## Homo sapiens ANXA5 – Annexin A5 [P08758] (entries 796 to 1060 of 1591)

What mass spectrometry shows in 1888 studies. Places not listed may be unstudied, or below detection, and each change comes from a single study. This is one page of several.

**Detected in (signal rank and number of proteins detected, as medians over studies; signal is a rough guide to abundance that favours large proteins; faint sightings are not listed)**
• dentin; rank 61 of 120 (1 study)
• OCI-Ly1 cells; rank 500 of 7900 (1 study)
• neurons; rank 440 of 5800 (1 study)
• RPMI-8226 cells; rank 400 of 4900 (3 studies, 230 to 410)
• HaCaT cells (Homo sapiens with Human alphaherpesvirus 1); rank 440 of 5800 (1 study)
• leukocytes; rank 170 of 880 (1 study)
• lymphoblastoid cells; rank 350 of 3600 (2 studies, 170 to 530)
• occipital cortex; rank 360 of 3800 (1 study)
• H460 cells; rank 410 of 4800 (2 studies, 330 to 480)
• MAST109 cells; rank 560 of 8700 (1 study)
• SW480 and SW620 cells; rank 360 of 3700 (1 study)
• umbilical cord blood; rank 280 of 2200 (1 study)
• NB4 cells; rank 430 of 4900 (2 studies, 130 to 730)
• cortical neurons; rank 280 of 2200 (1 study)
• Hep3B2.1-7 cells; rank 500 of 6600 (1 study)
• JJN-3 cells; rank 570 of 8400 (1 study)
• MOLT-4 cells; rank 470 of 5600 (2 studies, 340 to 600)
• SU-DIPGXIII cells; rank 320 of 2600 (1 study)
• lens; rank 190 of 880 (2 studies, 110 to 260)
• lens capsule; rank 160 of 680 (2 studies, 150 to 180)
• small intestine epithelium; rank 190 of 890 (1 study)
• naive pluripotent stem cells; rank 420 of 4300 (1 study)
• Mast97 cells; rank 600 of 8700 (1 study)
• SNU-475 cells; rank 200 of 1000 (1 study)
• hepatocytes; rank 380 of 3500 (7 studies, 250 to 750)
• iPSC-derived neural stem cells; rank 250 of 1500 (1 study)
• jejunal enterocytes; rank 520 of 6200 (1 study)
• MV4-11 cells; rank 520 of 6300 (6 studies, 220 to 680)
• oral squamous cell carcinoma tissue; rank 270 of 1700 (1 study)
• sputum; rank 210 of 960 (5 studies, 110 to 370)
• C-33 A cells; rank 250 of 1400 (1 study)
• vertebral bone marrow; rank 190 of 760 (1 study)
• iPSC-derived neural stem cells (Homo sapiens with Zika virus); rank 260 of 1500 (1 study)
• gingival epithelial cells; rank 230 of 1100 (1 study)
• brain capillary; rank 140 of 390 (1 study)
• blood platelets; rank 350 of 2600 (4 studies, 300 to 370)
• urothelial tumor cells; rank 420 of 3700 (1 study)
• bone marrow stromal stem cells; rank 420 of 3700 (1 study)
• blood; rank 210 of 950 (1 study)
• brain parenchyma; rank 170 of 570 (1 study)
• KBM-7 cells; rank 610 of 7500 (1 study)
• CHP-212 cells; rank 300 of 1900 (1 study)
• neural stem cell spheroids; rank 360 of 2600 (1 study)
• surgical drain fluid; rank 290 of 1700 (1 study)
• U937 cells; rank 520 of 5400 (6 studies, 340 to 800)
• dermal interstitial fluid; rank 260 of 1300 (1 study)
• thymus; rank 400 of 3100 (1 study)
• UT-7 cells; rank 560 of 5900 (1 study)
• bile; rank 330 of 2000 (2 studies, 270 to 400)
• neuroblastoma cells; rank 380 of 2700 (2 studies, 370 to 390)
• skeletal muscle organoids; rank 230 of 920 (1 study)
• sonicate fluid; rank 320 of 1900 (2 studies, 86 to 560)
• amniotic fluid cells; rank 320 of 1800 (3 studies, 160 to 420)
• kidney tubules; rank 530 of 5000 (1 study)
• temporal lobe; rank 460 of 3800 (1 study)
• MUTZ-3 cells; rank 490 of 4200 (1 study)
• KKU-100 cells; rank 86 of 130 (1 study)
• SK-N-BE(2) cells; rank 620 of 6600 (2 studies, 590 to 650)
• PL45 cells; rank 380 of 2500 (1 study)
• OCI cells; rank 410 of 2900 (1 study)
• OE33 cells; rank 520 of 4600 (2 studies, 200 to 840)
• prefrontal cortex; rank 310 of 1600 (3 studies, 96 to 370)
• skeletal muscle fibers; rank 360 of 2200 (7 studies, 180 to 920)
• SUIT-2.028 cells; rank 320 of 1700 (1 study)
• SIG-M5 cells; rank 590 of 5800 (1 study)
• B cells; rank 420 of 2900 (3 studies, 190 to 580)
• pluripotent stem cell-derived neurons; rank 500 of 4100 (1 study)
• cultured breast cell line; rank 670 of 6900 (1 study)
• AML cells; rank 620 of 6000 (3 studies, 410 to 720)
• embryoid bodies; rank 680 of 7200 (1 study)
• HEL cells; rank 600 of 5500 (1 study)
• MKN45 cells; rank 400 of 2400 (1 study)
• bone marrow; rank 510 of 3800 (2 studies, 300 to 720)
• SCC-25 cells; rank 470 of 3300 (1 study)
• KCNR cells; rank 770 of 8700 (1 study)
• feces; rank 200 of 610 (1 study)
• SK-N-BE(2) cells (Homo sapiens with Human alphaherpesvirus 3); rank 620 of 5600 (1 study)
• outer foreskin; rank 200 of 600 (1 study)
• PL-21 cells; rank 650 of 5700 (1 study)
• OCI-AML3 cells; rank 570 of 4300 (3 studies, 440 to 1100)
• QBI-293 cells; rank 720 of 7000 (1 study)
• LS174T cells; rank 590 of 4700 (2 studies, 480 to 700)
• MCF7-TR cells; rank 310 of 1300 (1 study)
• BE(2)-C cells; rank 640 of 5400 (2 studies, 410 to 880)
• saliva (microbial community with Homo sapiens); rank 310 of 1200 (2 studies, 76 to 540)
• Huh7 cells (Homo sapiens with Dengue virus); rank 380 of 1800 (1 study)
• wound fluid; rank 240 of 750 (1 study)
• SW48 cells; rank 520 of 3400 (1 study)
• RC-K8 cells; rank 800 of 7800 (1 study)
• HBLAK cells; rank 440 of 2400 (1 study)
• urothelial tumoroids; rank 560 of 3800 (1 study)
• NBL-S cells; rank 570 of 3900 (1 study)
• VM-Cub-1 cells; rank 450 of 2400 (1 study)
• amygdala; rank 380 of 1700 (1 study)
• LS1034 cells; rank 820 of 7900 (1 study)
• kidney stone; rank 190 of 400 (1 study)
• inner foreskin; rank 220 of 580 (1 study)
• induced hepatocytes; rank 720 of 5900 (1 study)
• NCM460 cells; rank 340 of 1300 (1 study)
• motor cortex; rank 520 of 3000 (1 study)
• BPH1 cells; rank 390 of 1600 (1 study)
• 3D intestinal model; rank 320 of 1100 (1 study)
• HEK293T cells (Homo sapiens with Human immunodeficiency virus 2); rank 280 of 820 (1 study)
• Jurkat cells; rank 770 of 5900 (18 studies, middle half 650 to 1200)
• T-ALL cells; rank 710 of 4800 (2 studies, 430 to 980)
• drain fluid; rank 400 of 1500 (1 study)
• intervertebral disc; rank 390 of 1400 (1 study)
• MOLT-16 cells; rank 600 of 3400 (1 study)
• HD-MB03 cells; rank 690 of 4300 (2 studies, 220 to 1200)
• SUP-T1 cells; rank 540 of 2700 (2 studies, 480 to 600)
• cortical plate; rank 530 of 2600 (1 study)
• 3D intestinal model (Homo sapiens with Entamoeba histolytica); rank 370 of 1200 (1 study)
• cervix; rank 230 of 460 (1 study)
• NLF cells; rank 640 of 3600 (1 study)
• oocytes; rank 470 of 1900 (1 study)
• HK-2 cells; rank 740 of 4600 (2 studies, 480 to 990)
• NALM-6 cells; rank 990 of 8100 (1 study)
• colon organoids; rank 660 of 3300 (3 studies, 180 to 720)
• KG-1a cells; rank 890 of 6000 (1 study)
• Kasumi-1 cells; rank 770 of 4500 (3 studies, 640 to 1900)
• follicular fluid; rank 360 of 980 (1 study)
• parietal cortex; rank 710 of 3700 (1 study)
• blood serum; rank 370 of 980 (2 studies, 360 to 380)
• BT12 cells; rank 580 of 2400 (1 study)
• HEK293T cells (Homo sapiens with Human immunodeficiency virus 1); rank 340 of 800 (1 study)
• urine; rank 470 of 1500 (9 studies, middle half 360 to 620)
• bronchoalveolar lavage fluid (Homo sapiens with Severe acute respiratory syndrome coronavirus 2); rank 340 of 720 (1 study)
• saliva; rank 400 of 900 (3 studies, 310 to 590)
• acute myeloid leukemia cells; rank 870 of 4300 (1 study)
• P12-ICHIKAWA cells; rank 780 of 3300 (1 study)
• chorionic villus; rank 360 of 680 (1 study)
• LUHMES cells; rank 1000 of 4700 (2 studies, 340 to 1700)
• blastocyst; rank 1200 of 5800 (1 study)
• KARPAS-45 cells; rank 900 of 3400 (1 study)
• N/TERT-1 keratinocytes; rank 1300 of 6900 (1 study)
• NUGC-4 cells; rank 770 of 2300 (1 study)
• low-grade serous ovarian cancer cells; rank 930 of 3400 (1 study)
• telencephalic organoids; rank 1200 of 5900 (1 study)
• red blood cells; rank 420 of 660 (4 studies, 290 to 630)
• B-ALL cells; rank 690 of 1800 (1 study)
• aqueous humor; rank 460 of 780 (5 studies, 400 to 700)
• bone marrow-derived mesenchymal stromal cells; rank 420 of 650 (1 study)
• KG-1 cells; rank 1300 of 6000 (1 study)
• MDA-MB-415 cells; rank 1100 of 4000 (1 study)
• intracellular in epithelial cells (Pseudomonas aeruginosa with Homo sapiens); rank 1200 of 4200 (1 study)
• 1411H cells; rank 840 of 2100 (1 study)
• germinal vesicle oocytes; rank 1500 of 6000 (1 study)
• 2-cell embryo; rank 1600 of 6100 (1 study)
• HCC1937 cells; rank 1300 of 4100 (1 study)
• nasal secretions; rank 800 of 1400 (1 study)
• IMR-32 cells; rank 1200 of 3200 (1 study)
• SK-N-BE(2)-C cells; rank 1500 of 4700 (1 study)
• cerebrospinal fluid; rank 850 of 1200 (5 studies, 540 to 1100)
• intervertebral disc (Homo sapiens with Mycobacterium tuberculosis); rank 920 of 1400 (1 study)
• Ramos cells; rank 1800 of 3500 (2 studies, 470 to 3100)
• CCRF-CEM cells; rank 1900 of 3600 (1 study)
• hematopoietic stem cells; rank 2000 of 3500 (1 study)
• ME-1 cells; rank 3100 of 5800 (1 study)
• TEX cells; rank 4700 of 6800 (1 study)

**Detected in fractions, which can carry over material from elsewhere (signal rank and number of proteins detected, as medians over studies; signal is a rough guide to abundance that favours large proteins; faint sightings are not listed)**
• MT-2 cells, extracellular vesicles (Homo sapiens with human T-lymphotropic virus 1); rank 1 of 570 (1 study)
• dermal fibroblasts, microfibrils; rank 1 of 270 (1 study)
• iPSC-derived astrocytes, extracellular vesicles; rank 4 of 3600 (1 study)
• iPSC-derived astrocytes, extracellular vesicles (Homo sapiens with JC polyomavirus); rank 5 of 3600 (1 study)
• foreskin fibroblasts, cytoplasm; rank 9 of 5900 (1 study)
• engineered vascular tissue, soluble extract; rank 11 of 8100 (1 study)
• appendix, lysosome-enriched fraction; rank 7 of 2100 (1 study)
• aortic valve, extracellular vesicles; rank 6 of 900 (1 study)
• skin fibroblasts, extracellular vesicles; rank 6 of 520 (1 study)
• HBEC3-KT cells, culture medium; rank 6 of 460 (1 study)
• umbilical vein endothelial cells, mitochondria (Homo sapiens with Acinetobacter baumannii); rank 15 of 2600 (1 study)
• BEAS-2B cells, cytoplasm; rank 19 of 3800 (1 study)
• lung, soluble fraction; rank 15 of 2300 (1 study)
• HepG2 cells, mitochondria; rank 13 of 1700 (1 study)
• endothelial cells, soluble fraction; rank 8 of 530 (1 study)
• adipocytes, extracellular vesicles; rank 11 of 920 (1 study)
• MDA-MB-231 cells, cytosol; rank 24 of 4200 (1 study)
• rhabdomyosarcoma cells, membranes; rank 25 of 4500 (1 study)
• BT-549 cells, extracellular vesicles; rank 4 of 110 (1 study)
• retina, RIPA buffer extract; rank 26 of 4600 (1 study)
• COLO 205 cells, extracellular vesicles; rank 18 of 2100 (1 study)
• carotid atherosclerotic plaque, extracellular vesicles; rank 13 of 980 (2 studies, 11 to 15)
• monocyte-derived macrophages, culture medium; rank 13 of 930 (1 study)
• PLB-985 cells, extracellular vesicles (Homo sapiens with Aspergillus fumigatus); rank 20 of 1500 (1 study)
• fibroblasts, mitochondria-enriched membranes; rank 29 of 3100 (1 study)
• DOK cells, migrasomes; rank 25 of 2300 (1 study)
• PLB-985 cells, extracellular vesicles; rank 21 of 1500 (1 study)
• spinal cord, synaptoneurosomes; rank 41 of 5500 (1 study)
• fibroblasts, cytosol; rank 44 of 6100 (1 study)
• MDA-MB-231 cells, sheddome supernatant; rank 26 of 2100 (1 study)
• fibroblasts, cytosol (Homo sapiens with Murine respirovirus); rank 46 of 5900 (1 study)
• engineered vascular tissue, ECM-enriched extract (guanidine); rank 53 of 7800 (1 study)
• stromal vascular fraction, extracellular vesicles; rank 12 of 390 (1 study)
• C91/PL cells, virions (Homo sapiens with Human T-lymphotropic virus 1); rank 28 of 2100 (1 study)
• HIPEC cells, extracellular vesicles (Homo sapiens with Human betaherpesvirus 5); rank 30 of 2300 (1 study)
• trophectoderm stem cells, extracellular vesicles; rank 30 of 2300 (1 study)
• HT-29 cells, extracellular vesicles; rank 31 of 2300 (1 study)
• vascular smooth muscle cells, extracellular vesicles; rank 32 of 2300 (2 studies, 7 to 56)
• HIPEC cells, extracellular vesicles; rank 32 of 2200 (1 study)
• seminal plasma, extracellular vesicles; rank 33 of 2200 (1 study)
• ARPE-19 cells, extracellular vesicles; rank 29 of 1700 (1 study)
• prefrontal cortex, large extracellular vesicles; rank 23 of 1100 (1 study)
• LNCaP cells, extracellular vesicles; rank 44 of 3800 (1 study)
• breast adipose tissue, extracellular vesicles; rank 35 of 2300 (1 study)
• HUVEC, culture medium; rank 42 of 3100 (1 study)
• 16HBE14o- cells, extracellular vesicles; rank 26 of 1200 (1 study)
• placental mesenchymal stromal cells, extracellular vesicles; rank 23 of 880 (1 study)
• MDA-MB-231 cells, extracellular vesicles; rank 27 of 1200 (9 studies, middle half 23 to 80)
• white matter, extracellular vesicles; rank 47 of 3500 (1 study)
• monocyte-derived macrophages, cell surface; rank 24 of 890 (1 study)
• SK-N-AS cells, plasma membrane; rank 53 of 4400 (1 study)
• bronchoalveolar lavage fluid, depleted of abundant proteins; rank 28 of 1200 (2 studies, 11 to 46)
• metastatic melanoma tissue, extracellular vesicles; rank 64 of 6000 (1 study)
• NCI-H358 cells in decellularized lung scaffold, extracellular matrix extract (Homo sapiens with Rattus norvegicus); rank 45 of 3000 (1 study)
• Huh7 cells, cytoplasm; rank 64 of 5700 (1 study)
• dermis, salt-extractable matrix; rank 22 of 640 (1 study)
• endothelial cells, extracellular vesicles; rank 29 of 1100 (1 study)
• prefrontal cortex, small extracellular vesicles; rank 20 of 510 (1 study)
• SiHa cells, cytoplasm; rank 43 of 2200 (1 study)
• umbilical vein endothelial cells, mitochondria; rank 50 of 2900 (1 study)
• myoblasts, membranes; rank 51 of 3000 (1 study)
• lung, extracellular vesicles; rank 42 of 1800 (1 study)
• virions (Human betaherpesvirus 5 with Homo sapiens); rank 49 of 2300 (2 studies, 28 to 70)
• retina, lysis buffer extract; rank 69 of 4400 (1 study)
• brain, extracellular vesicles; rank 58 of 2400 (2 studies, 40 to 75)
• AC16 cells, extracellular vesicles; rank 54 of 2000 (1 study)
• Ewing sarcoma xenograft tumors, plasma membrane (Homo sapiens with Mus musculus); rank 52 of 1800 (1 study)
• cerebral cortex, microvessels; rank 96 of 6100 (1 study)
• skin, amyloid fibril extract; rank 54 of 1900 (1 study)
• glioma cells, extracellular vesicles; rank 40 of 980 (1 study)
• aorta, whole extract; rank 46 of 1200 (1 study)
• HCC4006 cells, culture medium; rank 39 of 850 (1 study)
• MOLM-14 cells, extracellular vesicles; rank 71 of 2800 (1 study)
• glioblastoma cells, mitochondria-associated membranes; rank 130 of 7500 (1 study)
• SW480 cells, culture medium; rank 110 of 5100 (1 study)
• PC-3 cells, extracellular vesicles; rank 49 of 1000 (3 studies, 27 to 66)
• amniotic fluid, extracellular vesicles; rank 93 of 3400 (3 studies, 71 to 150)
• MRC-5 cells, membranes; rank 69 of 1800 (2 studies, 40 to 98)
• HPDE H6c7 cells, culture medium; rank 37 of 510 (1 study)
• trophectoderm stem cells, cell surface; rank 52 of 1000 (1 study)
• BJ fibroblasts, protein aggregates; rank 64 of 1500 (1 study)
• MIA PaCa-2 cells, membranes; rank 81 of 2300 (1 study)
• amniotic mesenchymal stem cells, culture medium; rank 53 of 970 (1 study)
• skin, cellular extract; rank 66 of 1500 (1 study)
• aorta, anion exchange late peak; rank 59 of 1200 (1 study)
• PANC-1 cells, extracellular vesicles; rank 89 of 2500 (1 study)
• MDA-MB-231 cells, membranes; rank 120 of 4300 (1 study)
• HBEC34-KT cells, culture medium; rank 68 of 1400 (1 study)
• brain white matter, myelin; rank 120 of 4600 (1 study)
• MCF10A cells, extracellular vesicles; rank 54 of 820 (4 studies, 4 to 130)
• HEK293F cells, cytoplasm; rank 140 of 5700 (1 study)
• HEK293 cells, soluble fraction; rank 120 of 4300 (1 study)
• MRC-5 cells, extracellular vesicles; rank 55 of 860 (2 studies, 15 to 95)
• CD8+ T cells, extracellular vesicles; rank 46 of 580 (1 study)
• A549 cells, cytosol (Homo sapiens with Influenza A virus); rank 30 of 240 (1 study)
• cerebral organoids, extracellular vesicles; rank 69 of 1300 (1 study)
• palmar fascia, culture medium; rank 23 of 140 (1 study)
• HUVEC, extracellular matrix deposit; rank 82 of 1700 (1 study)
• regulatory T cells, extracellular vesicles; rank 59 of 840 (1 study)
• breast cancer bone metastatic cells, Dact1 condensates; rank 67 of 1100 (1 study)
• brain microvascular endothelial cells, extracellular vesicles (Homo sapiens with Escherichia coli); rank 71 of 1200 (1 study)
• Caco-2 cells, extracellular vesicles; rank 84 of 1700 (1 study)
• aorta, anion exchange early peak; rank 71 of 1200 (1 study)
• fibroblasts, culture medium; rank 52 of 620 (1 study)
• fibroblasts, virions (human cytomegalovirus with Homo sapiens); rank 42 of 400 (1 study)
• cerebral cortex, synaptoneurosomes; rank 160 of 5400 (1 study)